# KHDC3L (KH domain containing 3 like, subcortical maternal complex member), Bos taurus

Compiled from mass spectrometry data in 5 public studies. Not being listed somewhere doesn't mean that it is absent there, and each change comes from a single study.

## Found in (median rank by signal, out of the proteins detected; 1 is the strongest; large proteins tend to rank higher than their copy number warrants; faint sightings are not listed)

8-12 cell embryo  rank 100 of 1600 (1 study)
4-6 cell embryo  rank 110 of 1600 (1 study)
embryo  rank 170 of 1700 (1 study)
blastocyst  rank 220 of 2200 (2 studies, 170 to 280)
oocytes  rank 200 of 700 (2 studies, 160 to 240)